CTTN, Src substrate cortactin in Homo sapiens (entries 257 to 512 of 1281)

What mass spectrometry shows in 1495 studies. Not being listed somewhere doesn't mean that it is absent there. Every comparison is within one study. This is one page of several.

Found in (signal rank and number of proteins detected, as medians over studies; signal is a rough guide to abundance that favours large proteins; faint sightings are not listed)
  UMRC-2 cells — no. 290 of 2400 (1 study)
  KM12C cells — no. 490 of 6800 (1 study)
  pancreatic tumor — no. 430 of 5100 (4 studies, 160 to 610)
  Expi293F cells — no. 350 of 3400 (1 study)
  OVCAR-3 cells — no. 520 of 7300 (3 studies, 400 to 790)
  MRC-5 cells — no. 360 of 3500 (3 studies, 220 to 370)
  HFF-1 cells — no. 420 of 4700 (4 studies, 250 to 790)
  A549-hACE2 cells — no. 500 of 6700 (1 study)
  GAMG cells — no. 510 of 7000 (2 studies, 280 to 740)
  NCI-H1568 cells — no. 520 of 7200 (1 study)
  SK-N-BE(2) cells — no. 500 of 6600 (2 studies, 320 to 680)
  metastatic pancreatic ductal adenocarcinoma tumor — no. 520 of 7000 (1 study)
  hippocampal graft (Homo sapiens with Mus musculus) — no. 540 of 7600 (1 study)
  pancreatic ductal adenocarcinoma cells — no. 230 of 1400 (1 study)
  HMEC-1 cells — no. 360 of 3300 (1 study)
  entorhinal cortex — no. 430 of 4800 (1 study)
  HEK293A cells — no. 410 of 4400 (1 study)
  pancreatic stroma — no. 280 of 2000 (1 study)
  infrarenal aorta — no. 300 of 2300 (1 study)
  EGI-1 cells — no. 470 of 5800 (1 study)
  induced hepatocytes — no. 480 of 5900 (1 study)
  SW1710 cells — no. 310 of 2500 (1 study)
  retinal pigment epithelium — no. 530 of 7100 (1 study)
  myoblasts — no. 320 of 2700 (2 studies, 180 to 470)
  H292 cells — no. 260 of 1700 (1 study)
  HGEK-16 gingival keratinocytes (Homo sapiens with Aggregatibacter actinomycetemcomitans) — no. 360 of 3300 (1 study)
  iPSC-derived neuronal cells — no. 550 of 7600 (1 study)
  Huh7 cells — no. 520 of 6900 (13 studies, middle half 310 to 620)
  epithelium overlying fibroblastic foci — no. 320 of 2500 (1 study)
  OMM2.5 cells — no. 370 of 3400 (1 study)
  A375 cells — no. 480 of 5600 (16 studies, middle half 400 to 550)
  premotor cortex — no. 390 of 3700 (1 study)
  ECRF24 cells — no. 370 of 3300 (1 study)
  HUVEC-CS cells — no. 490 of 5900 (1 study)
  foreskin fibroblasts — no. 350 of 3000 (3 studies, 87 to 660)
  mitral valve — no. 350 of 3000 (1 study)
  inner foreskin — no. 160 of 580 (1 study)
  BT-474 cells — no. 500 of 5800 (4 studies, 280 to 1500)
  colon goblet cells — no. 530 of 6800 (1 study)
  BPH1 cells — no. 260 of 1600 (1 study)
  prostate cancer organoids — no. 550 of 7100 (1 study)
  MCF10A cells — no. 390 of 3400 (11 studies, middle half 340 to 680)
  PNT1A cells — no. 480 of 5300 (1 study)
  stem cell-derived islets — no. 450 of 4700 (1 study)
  pluripotent stem cell-derived neurons — no. 420 of 4100 (1 study)
  A549-hACE2 cells (Homo sapiens with Severe acute respiratory syndrome coronavirus 2) — no. 540 of 6700 (1 study)
  SGBS preadipocytes — no. 340 of 2600 (1 study)
  KURAMOCHI cells — no. 480 of 5100 (1 study)
  ERα-CALUX cells — no. 460 of 4700 (1 study)
  CFPAC-1 cells — no. 320 of 2200 (2 studies, 300 to 330)
  GP2d cells — no. 530 of 6200 (1 study)
  outer foreskin — no. 170 of 600 (1 study)
  HFFF-TERT fibroblasts (Homo sapiens with Human betaherpesvirus 5) — no. 570 of 7000 (2 studies, 410 to 730)
  cultured cancer cells — no. 620 of 8300 (1 study)
  umbilical vein endothelial cells — no. 440 of 4100 (6 studies, 200 to 1100)
  epidermal keratinocytes — no. 370 of 2900 (3 studies, 340 to 450)
  HK-2 cells (Homo sapiens with Severe acute respiratory syndrome coronavirus 2) — no. 450 of 4300 (1 study)
  A1847 cells — no. 450 of 4400 (1 study)
  limbal epithelial stem cells — no. 440 of 4100 (1 study)
  intestinal organoid monolayers (Homo sapiens with microbial community) — no. 540 of 6300 (1 study)
  143B cells — no. 460 of 4500 (1 study)
  SF188 cells — no. 360 of 2800 (1 study)
  glomeruli — no. 280 of 1600 (3 studies, 130 to 500)
  Ishikawa cells — no. 500 of 5400 (2 studies, 200 to 810)
  hCMEC/D3 cells — no. 510 of 5500 (2 studies, 490 to 530)
  skin tumor — no. 560 of 6500 (1 study)
  T47D cells — no. 450 of 4300 (8 studies, middle half 220 to 560)
  HBEC3-KT cells — no. 470 of 4600 (1 study)
  BT40 cells — no. 470 of 4600 (1 study)
  AC16 cells — no. 560 of 6500 (2 studies, 490 to 620)
  SK-OV-3 cells — no. 400 of 3400 (6 studies, 90 to 610)
  MFM223 and MDA-MB-231 cells — no. 580 of 6900 (1 study)
  trophectoderm-like cells — no. 650 of 8600 (1 study)
  NCI-H2030 cells — no. 520 of 5600 (2 studies, 480 to 560)
  bladder cancer cell lines — no. 490 of 4900 (1 study)
  cancer-associated fibroblasts — no. 570 of 6700 (2 studies, 370 to 770)
  92-1 cells — no. 380 of 2900 (1 study)
  neural retina — no. 200 of 810 (1 study)
  OMM2.3 cells — no. 400 of 3300 (1 study)
  lentoid bodies — no. 660 of 8700 (1 study)
  293T cells — no. 520 of 5400 (2 studies, 320 to 710)
  SCC61 cells — no. 410 of 3300 (1 study)
  DLD-1 cells — no. 440 of 3800 (9 studies, middle half 390 to 590)
  bone marrow stromal cells — no. 380 of 2800 (2 studies, 140 to 610)
  MD55A3 cells — no. 620 of 7700 (1 study)
  stem cell-derived cerebral organoids — no. 530 of 5600 (1 study)
  Huh1 cells — no. 550 of 5900 (2 studies, 440 to 660)
  kidney tubules — no. 500 of 5000 (1 study)
  renal proximal tubular epithelial cells — no. 620 of 7500 (1 study)
  endometrial stromal cells — no. 260 of 1300 (1 study)
  SUM159PT cells — no. 540 of 5600 (6 studies, 260 to 2000)
  RPE1 cells — no. 400 of 3000 (5 studies, 370 to 760)
  Ewing sarcoma cells — no. 620 of 7300 (1 study)
  tear fluid — no. 350 of 2400 (7 studies, 290 to 500)
  esophagus — no. 380 of 2800 (6 studies, 210 to 780)
  aortic valve — no. 450 of 3800 (1 study)
  ACHN cells — no. 430 of 3400 (1 study)
  kidney cortex — no. 500 of 4600 (2 studies, 380 to 620)
  iPSC-derived astrocytes — no. 610 of 6800 (4 studies, 190 to 760)
  oral squamous cell carcinoma — no. 500 of 4600 (1 study)
  H1299 cells — no. 630 of 7300 (3 studies, 240 to 770)
  Flp-In T-REx 293 cells — no. 680 of 8300 (1 study)
  H9 embryonic stem cells — no. 500 of 4600 (1 study)
  renal proximal tubular epithelial cells (Homo sapiens with BK polyomavirus) — no. 640 of 7500 (1 study)
  PC-3 cells — no. 570 of 5800 (10 studies, middle half 410 to 1100)
  induced pluripotent stem cells — no. 620 of 7000 (20 studies, middle half 460 to 730)
  Caki-2 cells — no. 340 of 2100 (2 studies, 320 to 360)
  KM12L4a cells — no. 560 of 5600 (1 study)
  HT-1080 cells — no. 530 of 5000 (5 studies, 180 to 960)
  colon organoids — no. 440 of 3300 (3 studies, 360 to 540)
  MDA-MB-231 cells — no. 490 of 4100 (40 studies, middle half 380 to 590)
  MAST109 cells — no. 720 of 8700 (1 study)
  alveolar type 2 epithelial cells — no. 390 of 2600 (1 study)
  pancreatic β-like cell spheroids — no. 370 of 2400 (1 study)
  Hs 578T cells — no. 580 of 5600 (2 studies, 350 to 800)
  hippocampus — no. 500 of 4100 (4 studies, 270 to 880)
  T24 cells — no. 510 of 4400 (4 studies, 240 to 880)
  SW48 cells — no. 450 of 3400 (1 study)
  enteroids — no. 620 of 6300 (1 study)
  pancreatic cancer cells — no. 620 of 6300 (3 studies, 410 to 1000)
  EA.hy926 cells — no. 690 of 7900 (2 studies, 680 to 700)
  HaCaT cells — no. 380 of 2300 (10 studies, middle half 250 to 480)
  A375R cells — no. 590 of 5600 (1 study)
  DAOY cells — no. 610 of 5900 (2 studies, 330 to 880)
  midbrain organoids — no. 520 of 4400 (2 studies, 280 to 770)
  DKFZ-BT66 cells — no. 600 of 5700 (1 study)
  WPMY-1 cells — no. 440 of 3100 (1 study)
  SW480 cells — no. 640 of 6500 (9 studies, middle half 610 to 800)
  testis — no. 500 of 3900 (2 studies, 260 to 740)
  HEK293T cells — no. 570 of 5100 (48 studies, middle half 410 to 880)
  SW620 cells — no. 570 of 5000 (6 studies, 310 to 1300)
  CaOV3 cells — no. 570 of 5000 (1 study)
  endothelial cells — no. 420 of 2700 (2 studies, 250 to 580)
  iPSC-derived neurons — no. 670 of 6800 (6 studies, 380 to 2200)
  transplanted colon organoids — no. 560 of 4700 (1 study)
  carotid atherosclerotic plaque — no. 450 of 3000 (2 studies, 300 to 590)
  HEK293 cells — no. 600 of 5500 (52 studies, middle half 470 to 880)
  nasal epithelium ALI culture — no. 540 of 4300 (1 study)
  iPSC-derived cardiomyocytes — no. 560 of 4600 (8 studies, middle half 500 to 710)
  MIA PaCa-2 cells — no. 580 of 5100 (13 studies, middle half 340 to 780)
  colon cancer cells — no. 640 of 6100 (1 study)
  HCT116 cells — no. 590 of 5100 (34 studies, middle half 500 to 770)
  NLF cells — no. 490 of 3600 (1 study)
  brown adipocytes — no. 460 of 3100 (1 study)
  colon — no. 550 of 4400 (7 studies, 230 to 900)
  melanoma tumor — no. 430 of 2700 (1 study)
  BT-20 cells — no. 650 of 6000 (2 studies, 390 to 900)
  LUHMES cells — no. 570 of 4700 (2 studies, 500 to 650)
  right atrium — no. 610 of 5200 (2 studies, 500 to 720)
  HFFF2 cells (Homo sapiens with Human betaherpesvirus 5) — no. 690 of 6800 (1 study)
  LM2 cells — no. 720 of 7400 (1 study)
  HepG2 cells — no. 650 of 5800 (21 studies, middle half 440 to 800)
  RD cells — no. 750 of 7700 (2 studies, 580 to 920)
  carotid artery — no. 400 of 2200 (1 study)
  Mast97 cells — no. 800 of 8700 (1 study)
  KCNR cells — no. 800 of 8700 (1 study)
  intrahepatic cholangiocarcinoma cell lines — no. 440 of 2700 (1 study)
  small airway — no. 440 of 2600 (1 study)
  3D bone model — no. 500 of 3300 (1 study)
  embryonic stem cells — no. 730 of 7100 (6 studies, 350 to 1100)
  KM12SM cells — no. 710 of 6700 (1 study)
  urine — no. 390 of 2000 (7 studies, 250 to 1000)
  U2OS cells — no. 610 of 5000 (19 studies, middle half 410 to 740)
  melanoma — no. 740 of 7300 (3 studies, 440 to 820)
  colorectal cancer organoids — no. 690 of 6200 (3 studies, 520 to 1100)
  nasal epithelium ALI culture (Homo sapiens with Severe acute respiratory syndrome coronavirus 2) — no. 570 of 4300 (1 study)
  iPSC-derived dopaminergic neurons — no. 820 of 8800 (1 study)
  skeletal muscle myotubes — no. 520 of 3400 (2 studies, 330 to 700)
  ocular surface — no. 350 of 1600 (1 study)
  HFE145 cells — no. 430 of 2400 (1 study)
  MKN45 cells — no. 440 of 2400 (1 study)
  femoral artery — no. 530 of 3600 (1 study)
  RMG-1 cells — no. 450 of 2500 (1 study)
  ascending colon — no. 420 of 2300 (1 study)
  ReN-derived astrocytes — no. 430 of 2300 (1 study)
  cerebral cortex — no. 660 of 5500 (5 studies, 580 to 2000)
  SK-MEL-28 cells — no. 740 of 7000 (2 studies, 590 to 900)
  A549 cells (Homo sapiens with Influenza B virus) — no. 650 of 5300 (1 study)
  pancreatic ductal adenocarcinoma xenograft (Homo sapiens with Mus musculus) — no. 470 of 2800 (1 study)
  perirhinal cortex — no. 630 of 4900 (1 study)
  bone marrow stromal stem cells — no. 540 of 3700 (1 study)
  adrenal gland — no. 710 of 6300 (3 studies, 410 to 1800)
  mural thrombus — no. 380 of 1700 (1 study)
  LS174T cells — no. 620 of 4700 (2 studies, 500 to 740)
  iPSC-derived cardiomyocyte differentiation culture — no. 600 of 4400 (1 study)
  breast tumor — no. 560 of 3700 (8 studies, middle half 380 to 610)
  Caki-1 cells — no. 430 of 2200 (3 studies, 350 to 1100)
  intestine — no. 450 of 2400 (2 studies, 200 to 700)
  LNCaP cells — no. 650 of 5000 (8 studies, middle half 410 to 1100)
  urinary bladder — no. 520 of 3100 (2 studies, 400 to 640)
  fibroblasts (Homo sapiens with Human betaherpesvirus 5) — no. 770 of 6900 (1 study)
  LNCaP-abl cells — no. 400 of 1900 (1 study)
  NCI-H292 cells — no. 420 of 2000 (1 study)
  Merkel cell carcinoma xenograft tumor (Homo sapiens with Mus musculus) — no. 980 of 11000 (1 study)
  placenta barrier model — no. 790 of 7000 (1 study)
  medulloblastoma tumor — no. 860 of 8300 (1 study)
  iPSC-derived cortical neurons — no. 700 of 5500 (2 studies, 440 to 960)
  pancreatic islets — no. 650 of 4700 (3 studies, 180 to 1000)
  lung — no. 530 of 3100 (11 studies, middle half 470 to 720)
  telencephalic organoids — no. 740 of 5900 (1 study)
  cardiac organoids — no. 700 of 5200 (2 studies, 510 to 880)
  placental villi — no. 550 of 3200 (1 study)
  gingiva — no. 370 of 1400 (1 study)
  choroid plexus organoids — no. 770 of 6300 (1 study)
  OVSAHO cells — no. 680 of 5000 (1 study)
  SK-HEP-1 cells — no. 580 of 3600 (1 study)
  SNU-475 cells — no. 310 of 1000 (1 study)
  medulloblastoma — no. 860 of 7700 (2 studies, 830 to 880)
  BT12 cells — no. 470 of 2400 (1 study)
  pancreatic duct-like organoids — no. 700 of 5200 (2 studies, 280 to 1100)
  HFE cells — no. 400 of 1700 (1 study)
  BEAS-2B cells — no. 700 of 5100 (2 studies, 600 to 810)
  HAP1 cells — no. 820 of 7000 (12 studies, middle half 680 to 920)
  SW1463 cells — no. 910 of 8600 (1 study)
  articular chondrocytes — no. 620 of 4000 (2 studies, 280 to 960)
  esophageal epithelium — no. 490 of 2500 (1 study)
  podocytes — no. 510 of 2700 (2 studies, 220 to 800)
  embryo — no. 340 of 1200 (1 study)
  SaOS-2 cells — no. 730 of 5400 (2 studies, 410 to 1000)
  liver microtissues — no. 360 of 1300 (1 study)
  lung tumor — no. 690 of 4700 (5 studies, 430 to 910)
  cytotrophoblast progenitor cells — no. 540 of 2900 (1 study)
  KYSE-270 cells — no. 910 of 8300 (1 study)
  HCC1937 cells — no. 640 of 4100 (1 study)
  VM-Cub-1 cells — no. 490 of 2400 (1 study)
  MEL202 R625G-DEG cells — no. 890 of 7900 (1 study)
  kidney tubulointerstitium — no. 830 of 6800 (1 study)
  PC-3 and PC-3M cells — no. 520 of 2600 (1 study)
  ChiPS4 cells — no. 620 of 3900 (1 study)
  SUIT-2.028 cells — no. 420 of 1700 (1 study)
  MKN cells — no. 480 of 2200 (1 study)
  SK-BR-3 cells — no. 760 of 5600 (3 studies, 230 to 2000)
  colorectal tumor — no. 650 of 4000 (5 studies, 510 to 1600)
  endometrial organoids — no. 330 of 1100 (1 study)
  differentiated SH-SY5Y cells — no. 380 of 1300 (1 study)
  K562 cells — no. 810 of 6100 (21 studies, middle half 540 to 1000)
  exocrine pancreas parenchyma — no. 510 of 2500 (1 study)
  HMC3 cells — no. 930 of 8100 (2 studies, 770 to 1100)
  1321N1 cells — no. 1100 of 11000 (1 study)
  C-28/I2 cells — no. 640 of 3800 (1 study)
  left atrium — no. 760 of 5300 (1 study)
  HSC-6 cells — no. 600 of 3200 (1 study)
  granulosa cells — no. 660 of 4000 (4 studies, 340 to 1000)
  RD cells (Homo sapiens with Enterovirus A71) — no. 540 of 2600 (1 study)
  H4 neuroglioma cells — no. 620 of 3500 (1 study)
  bone marrow-derived mesenchymal stromal cells — no. 270 of 650 (1 study)
  skeletal muscle interstitial fluid — no. 210 of 380 (1 study)
  liver spheroids — no. 640 of 3600 (2 studies, 410 to 880)
  nasal mucosa — no. 670 of 4000 (1 study)
  pancreas — no. 640 of 3600 (6 studies, 420 to 790)
  prostate tumor xenograft — no. 420 of 1500 (1 study)
  placental villi (Homo sapiens with Zika virus) — no. 610 of 3200 (1 study)
  SK-N-BE(2) cells (Homo sapiens with Human alphaherpesvirus 3) — no. 810 of 5600 (1 study)
  786-O cells — no. 510 of 2200 (1 study)
  WM-266-4 cells — no. 540 of 2500 (1 study)
  HCCLM3 cells — no. 840 of 5800 (1 study)